# GlcCer 18:1;O2/20:0

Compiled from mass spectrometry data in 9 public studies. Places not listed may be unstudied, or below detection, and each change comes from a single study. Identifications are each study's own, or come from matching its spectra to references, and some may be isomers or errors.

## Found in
* blood plasma (Canis lupus familiaris)  1 study
* head (Drosophila melanogaster)  1 study
* liver (Homo sapiens)  1 study
* blood plasma (Homo sapiens)  1 study
* urine (Homo sapiens)  1 study
* HAP1 cells (Homo sapiens)  1 study
* HEK293 cells (Homo sapiens)  1 study
* iPSC-derived microglia (Homo sapiens)  1 study
* liver (Mus musculus)  1 study
* cerebral cortex (Mus musculus)  1 study
* CD4+ T cells (Mus musculus)  1 study

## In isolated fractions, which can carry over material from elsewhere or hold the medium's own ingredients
* corpus luteum, lipid droplets (Bos taurus)  1 study

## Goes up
* blood plasma of fasted adult Beagle dogs in the prednisolone study | prednisolone (3 days) vs before treatment | 1.9-fold (n=8)
* in vitro differentiated CD4+ T cells from wild-type C57BL/6 mice | Th17 conditions vs no added cytokines, wild type | 2.7-fold (n=3)
* heads of adult Drosophila melanogaster | glial Ak1 knockdown vs control | 9.1-fold (n=3)
* heads of adult Drosophila melanogaster | glial Ak1 knockdown vs no knockdown, both with neuronal alpha-synuclein | 6.6-fold (n=3)
* human HEK293 cells | GBA1 knockout vs wild type | 2.2-fold (n=15)

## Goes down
* human HAP1 cells | ATP13A2 knockout vs wild type, both untreated | 1.8-fold (n=4)